LOC100061707 – Ig-like domain-containing protein in Equus caballus [A0A3Q2GX00]

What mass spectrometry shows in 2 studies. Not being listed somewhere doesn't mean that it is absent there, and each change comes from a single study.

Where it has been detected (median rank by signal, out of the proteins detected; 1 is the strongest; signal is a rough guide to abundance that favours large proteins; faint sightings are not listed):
- deep digital flexor tendon; rank 1300 of 3900 (1 study)
- superficial digital flexor tendon; rank 1800 of 4600 (1 study)
- common digital extensor tendon; rank 1800 of 3800 (1 study)

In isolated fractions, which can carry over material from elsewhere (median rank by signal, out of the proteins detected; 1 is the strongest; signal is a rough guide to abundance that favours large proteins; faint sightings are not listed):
- blood plasma, depleted of abundant proteins; rank 280 of 930 (1 study)

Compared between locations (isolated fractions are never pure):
- Equus caballus | deep digital flexor tendon vs common digital extensor tendon | 1.9x higher (n=19)